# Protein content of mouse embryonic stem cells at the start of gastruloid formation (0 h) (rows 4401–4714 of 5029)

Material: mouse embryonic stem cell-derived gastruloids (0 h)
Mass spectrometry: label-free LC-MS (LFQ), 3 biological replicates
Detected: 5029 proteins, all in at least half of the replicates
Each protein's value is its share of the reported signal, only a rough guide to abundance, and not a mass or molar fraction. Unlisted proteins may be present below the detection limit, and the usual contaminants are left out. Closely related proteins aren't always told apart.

| Gene | Share (ppm) | Seen in |
| --- | --- | --- |
| Gm14305 | 5.5 | 3/3 |
| Rap1a | 5.5 | 2/3 |
| Klhl22 | 5.5 | 3/3 |
| Commd8 | 5.5 | 2/3 |
| Taf1a | 5.5 | 3/3 |
| Cdyl | 5.5 | 3/3 |
| Fiz1 | 5.5 | 3/3 |
| Pea15 | 5.5 | 3/3 |
| Kif3a | 5.5 | 3/3 |
| Rbm47 | 5.5 | 3/3 |
| Sox15 | 5.5 | 3/3 |
| Prepl | 5.5 | 3/3 |
| Agrn | 5.5 | 3/3 |
| Thnsl2 | 5.5 | 3/3 |
| Slc39a7 | 5.5 | 3/3 |
| Pakap | 5.5 | 3/3 |
| Foxo1 | 5.5 | 3/3 |
| Ess2 | 5.4 | 3/3 |
| rp9 | 5.4 | 3/3 |
| Anxa1 | 5.4 | 2/3 |
| Gm10439 | 5.4 | 3/3 |
| Rpp25l | 5.4 | 3/3 |
| Stam | 5.4 | 3/3 |
| Mtres1 | 5.4 | 3/3 |
| Gmpr | 5.4 | 3/3 |
| Ank3 | 5.4 | 2/3 |
| Phyh | 5.4 | 3/3 |
| Kcmf1 | 5.4 | 3/3 |
| Acbd5 | 5.4 | 3/3 |
| Wwp2 | 5.4 | 3/3 |
| Nadk | 5.4 | 3/3 |
| Sufu | 5.4 | 2/3 |
| Shprh | 5.4 | 3/3 |
| Taf5l | 5.3 | 3/3 |
| Smpd2 | 5.3 | 3/3 |
| Dock5 | 5.3 | 3/3 |
| Plekhg5 | 5.3 | 3/3 |
| Rxrb | 5.3 | 3/3 |
| Gabpb1 | 5.3 | 3/3 |
| Dnttip1 | 5.3 | 3/3 |
| Ap1s1 | 5.3 | 2/3 |
| Dctn6 | 5.3 | 3/3 |
| Kdm6a | 5.3 | 3/3 |
| Maged1 | 5.3 | 3/3 |
| Rnf214 | 5.3 | 3/3 |
| Stx18 | 5.3 | 3/3 |
| Tmem131 | 5.3 | 3/3 |
| Nek3 | 5.3 | 3/3 |
| Gla | 5.3 | 3/3 |
| Actr6 | 5.3 | 3/3 |
| Mfsd10 | 5.3 | 3/3 |
| Dnajc6 | 5.3 | 3/3 |
| Mkln1 | 5.3 | 3/3 |
| Pctp | 5.2 | 3/3 |
| Ube4a | 5.2 | 3/3 |
| Pex3 | 5.2 | 3/3 |
| Ufsp2 | 5.2 | 3/3 |
| Mgme1 | 5.2 | 2/3 |
| Sin3b | 5.2 | 3/3 |
| Sp2 | 5.2 | 3/3 |
| Pimreg | 5.2 | 3/3 |
| Cenpu | 5.2 | 3/3 |
| Spint1 | 5.2 | 3/3 |
| Kiaa2013 | 5.2 | 3/3 |
| Scrn1 | 5.2 | 3/3 |
| Cyria | 5.2 | 3/3 |
| Thy1 | 5.2 | 2/3 |
| Mgst3 | 5.2 | 2/3 |
| Kif18b | 5.2 | 3/3 |
| Wdr37 | 5.1 | 3/3 |
| Pgam2 | 5.1 | 3/3 |
| Odr4 | 5.1 | 3/3 |
| Tmsb4x | 5.1 | 2/3 |
| Ppp1r11 | 5.1 | 3/3 |
| Atg2b | 5.1 | 3/3 |
| Reep6 | 5.1 | 3/3 |
| Zfp640 | 5.1 | 3/3 |
| Abcb6 | 5.1 | 3/3 |
| Pvr | 5.1 | 3/3 |
| Selenbp2/Selenbp1 | 5.1 | 3/3 |
| Hsf2 | 5.1 | 3/3 |
| Itsn2 | 5.1 | 3/3 |
| Mroh1 | 5.1 | 3/3 |
| Ino80 | 5.1 | 3/3 |
| Mastl | 5.1 | 3/3 |
| Ldhc | 5.1 | 3/3 |
| Map3k7 | 5.1 | 3/3 |
| Slc7a7 | 5.1 | 3/3 |
| Polb | 5.1 | 3/3 |
| Bard1 | 5.1 | 3/3 |
| Rnf31 | 5.1 | 2/3 |
| Slc44a2 | 5.1 | 3/3 |
| Trio | 5.1 | 3/3 |
| Slc20a1 | 5 | 3/3 |
| Med30 | 5 | 3/3 |
| Nfkb1 | 5 | 3/3 |
| Fars2 | 5 | 3/3 |
| Map1a | 5 | 3/3 |
| Pkn1 | 5 | 3/3 |
| Edem3 | 5 | 3/3 |
| Aebp2 | 5 | 3/3 |
| Txndc15 | 5 | 3/3 |
| Usf1 | 5 | 3/3 |
| Hmg20b | 5 | 3/3 |
| Polr3f | 5 | 3/3 |
| Gnpda2 | 5 | 3/3 |
| Nefl | 5 | 3/3 |
| Med7 | 5 | 3/3 |
| Ptk2b | 5 | 3/3 |
| Pfn2 | 4.9 | 3/3 |
| Krt19 | 4.9 | 3/3 |
| Mbtd1 | 4.9 | 3/3 |
| Snx8 | 4.9 | 3/3 |
| Gpx7 | 4.9 | 2/3 |
| Ncaph2 | 4.9 | 3/3 |
| Fra10ac1 | 4.9 | 3/3 |
| Irf2bp2 | 4.9 | 3/3 |
| Znf710/Znf366 | 4.9 | 3/3 |
| Nkap | 4.9 | 3/3 |
| Polr3k | 4.9 | 3/3 |
| Sco2 | 4.9 | 3/3 |
| Znf451 | 4.9 | 3/3 |
| Med31 | 4.9 | 3/3 |
| Dpm3 | 4.9 | 3/3 |
| Rps6ka5 | 4.9 | 3/3 |
| Mlst8 | 4.9 | 3/3 |
| Rpusd3 | 4.9 | 3/3 |
| Slain2 | 4.9 | 3/3 |
| Q91WD4 | 4.9 | 2/3 |
| Trip4 | 4.8 | 3/3 |
| Ddx19b | 4.8 | 3/3 |
| Yeats2 | 4.8 | 3/3 |
| Braf | 4.8 | 3/3 |
| Padi2 | 4.8 | 3/3 |
| Anks1a | 4.8 | 3/3 |
| Golm2 | 4.8 | 3/3 |
| Wdr44 | 4.8 | 3/3 |
| Timmdc1 | 4.8 | 3/3 |
| Aktip | 4.7 | 3/3 |
| Irf3 | 4.7 | 3/3 |
| Eef2k | 4.7 | 3/3 |
| Reep4 | 4.7 | 3/3 |
| Odf2 | 4.7 | 3/3 |
| Nedd1 | 4.7 | 3/3 |
| Pla2g6 | 4.7 | 3/3 |
| Rbm45 | 4.7 | 3/3 |
| Alg1 | 4.7 | 3/3 |
| Amacr | 4.7 | 3/3 |
| Pm20d1 | 4.7 | 3/3 |
| Slc25a40 | 4.7 | 3/3 |
| Inpp5b | 4.7 | 3/3 |
| Nfyb | 4.7 | 2/3 |
| Cbx2 | 4.7 | 3/3 |
| Dennd6a | 4.7 | 3/3 |
| Lonp2 | 4.6 | 3/3 |
| Fam32a | 4.6 | 2/3 |
| Rchy1 | 4.6 | 3/3 |
| Brsk2 | 4.6 | 2/3 |
| Fhip2a | 4.6 | 3/3 |
| Slc35e1 | 4.6 | 3/3 |
| Scfd2 | 4.6 | 3/3 |
| Arhgap8 | 4.6 | 3/3 |
| Ncapd3 | 4.6 | 3/3 |
| Snupn | 4.6 | 3/3 |
| Ifi30 | 4.6 | 2/3 |
| Mindy1 | 4.6 | 3/3 |
| Stat2 | 4.6 | 3/3 |
| Rsbn1 | 4.6 | 3/3 |
| Ogfod1 | 4.6 | 3/3 |
| Coprs | 4.6 | 3/3 |
| Dph2 | 4.6 | 2/3 |
| Ogfod3 | 4.6 | 3/3 |
| Ndufaf3 | 4.6 | 3/3 |
| Anapc11 | 4.5 | 3/3 |
| Rbp1 | 4.5 | 3/3 |
| Trappc5 | 4.5 | 2/3 |
| Vezf1 | 4.5 | 3/3 |
| Acox1 | 4.5 | 3/3 |
| Dph6 | 4.5 | 2/3 |
| Cenph | 4.5 | 3/3 |
| Nanog | 4.5 | 2/3 |
| Arl14ep | 4.5 | 3/3 |
| Spty2d1 | 4.5 | 3/3 |
| Rabgef1 | 4.5 | 3/3 |
| Snx16 | 4.5 | 3/3 |
| Zyg11b | 4.5 | 3/3 |
| Cers5 | 4.5 | 3/3 |
| Stx4 | 4.5 | 3/3 |
| Abi2 | 4.5 | 2/3 |
| Mtg1 | 4.5 | 3/3 |
| Akt1 | 4.5 | 2/3 |
| Smarca1 | 4.5 | 2/3 |
| Ca13 | 4.4 | 3/3 |
| Znf706 | 4.4 | 2/3 |
| Rnf181 | 4.4 | 3/3 |
| Sephs2 | 4.4 | 3/3 |
| Mad2l1bp | 4.4 | 2/3 |
| Syce1 | 4.4 | 3/3 |
| Epb41l1 | 4.4 | 3/3 |
| Timm17a | 4.4 | 2/3 |
| Taf6l | 4.4 | 3/3 |
| Rdh13 | 4.4 | 3/3 |
| Hacd2 | 4.4 | 3/3 |
| Mtss1 | 4.4 | 3/3 |
| Pter | 4.4 | 3/3 |
| Ankrd46 | 4.4 | 3/3 |
| Ssbp3 | 4.4 | 3/3 |
| Dhrs7 | 4.3 | 3/3 |
| Mycbp2 | 4.3 | 3/3 |
| Ggact | 4.3 | 3/3 |
| Pclaf | 4.3 | 3/3 |
| Gpatch1 | 4.3 | 3/3 |
| Fam76a | 4.3 | 3/3 |
| Wasf1 | 4.3 | 3/3 |
| Lrrfip1 | 4.3 | 3/3 |
| Rela | 4.3 | 3/3 |
| Rapgef1 | 4.3 | 3/3 |
| Aptx | 4.3 | 3/3 |
| Sh3bp4 | 4.3 | 3/3 |
| Nktr | 4.3 | 3/3 |
| Ciao2a | 4.3 | 3/3 |
| Tia1 | 4.3 | 2/3 |
| Cyth3 | 4.3 | 3/3 |
| Slc20a2 | 4.3 | 3/3 |
| Adnp2 | 4.3 | 3/3 |
| Agpat1 | 4.3 | 3/3 |
| Cdyl2 | 4.3 | 3/3 |
| Mrps14 | 4.3 | 3/3 |
| Otud5 | 4.3 | 3/3 |
| Exd2 | 4.3 | 3/3 |
| Ddx59 | 4.3 | 3/3 |
| Cd276 | 4.3 | 2/3 |
| Cep72 | 4.3 | 3/3 |
| Bdh2 | 4.2 | 3/3 |
| Znf143 | 4.2 | 3/3 |
| Dph7 | 4.2 | 3/3 |
| Crym | 4.2 | 3/3 |
| Dsn1 | 4.2 | 3/3 |
| Kif14 | 4.2 | 3/3 |
| Plcb4 | 4.2 | 3/3 |
| Bicral | 4.2 | 3/3 |
| Zrsr2-ps1 | 4.2 | 3/3 |
| Ipo13 | 4.2 | 3/3 |
| Fam118b | 4.2 | 3/3 |
| Def6 | 4.2 | 3/3 |
| D8Ertd738e | 4.2 | 2/3 |
| Slc12a9 | 4.2 | 3/3 |
| Clk1 | 4.1 | 3/3 |
| Akt2 | 4.1 | 3/3 |
| Mapda | 4.1 | 3/3 |
| Zfp998 | 4.1 | 3/3 |
| Klhdc2 | 4.1 | 2/3 |
| Mau2 | 4.1 | 3/3 |
| Trmt13 | 4.1 | 3/3 |
| Vcf1 | 4.1 | 3/3 |
| Tusc3 | 4.1 | 2/3 |
| Npepl1 | 4.1 | 3/3 |
| Ralgapb | 4.1 | 3/3 |
| Stat5a/Stat5b | 4.1 | 3/3 |
| Fam83d | 4.1 | 3/3 |
| Csnk1e | 4.1 | 3/3 |
| Cyb5r4 | 4 | 3/3 |
| Chka | 4 | 2/3 |
| Fhip1b | 4 | 3/3 |
| Ptges2 | 4 | 2/3 |
| Q5EBG8 | 4 | 3/3 |
| FAM120A | 4 | 3/3 |
| Cdk13 | 4 | 3/3 |
| Med22 | 4 | 3/3 |
| Jam2 | 4 | 3/3 |
| Fbxo3 | 4 | 3/3 |
| Mis18a | 4 | 3/3 |
| Gphn | 4 | 2/3 |
| Cep170 | 4 | 3/3 |
| Gemin8 | 4 | 2/3 |
| Epb41l3 | 4 | 2/3 |
| Cyfip2 | 4 | 3/3 |
| Cr1l | 4 | 2/3 |
| Mitd1 | 3.9 | 3/3 |
| Mgat2 | 3.9 | 3/3 |
| Borcs5 | 3.9 | 3/3 |
| Als2 | 3.9 | 3/3 |
| Lars2 | 3.9 | 3/3 |
| Nccrp1 | 3.9 | 2/3 |
| Mvb12a | 3.9 | 3/3 |
| Spen | 3.9 | 3/3 |
| Fundc2 | 3.9 | 2/3 |
| Kansl3 | 3.9 | 3/3 |
| Ephb3 | 3.9 | 3/3 |
| Dph1 | 3.9 | 2/3 |
| Timm29 | 3.9 | 3/3 |
| Rad51ap1 | 3.9 | 3/3 |
| Terf2 | 3.9 | 3/3 |
| Scaf1 | 3.9 | 3/3 |
| Faim | 3.9 | 2/3 |
| Spast | 3.8 | 2/3 |
| Cnp | 3.8 | 3/3 |
| Rsbn1l | 3.8 | 3/3 |
| Prmt9 | 3.8 | 2/3 |
| Rhog | 3.8 | 2/3 |
| Dnd1 | 3.8 | 3/3 |
| Cab39l | 3.8 | 3/3 |
| Adam17 | 3.8 | 3/3 |
| Etv6 | 3.8 | 3/3 |
| Ofd1 | 3.8 | 3/3 |
| B4galnt3 | 3.8 | 3/3 |
| Npat | 3.8 | 3/3 |
| Rest | 3.8 | 3/3 |
| Tsc22d2 | 3.8 | 3/3 |
| Prdm2 | 3.8 | 3/3 |
| Aven | 3.8 | 3/3 |
| Ngrn | 3.7 | 3/3 |
| Fkbp10 | 3.7 | 2/3 |
| 2410004B18Rik | 3.7 | 2/3 |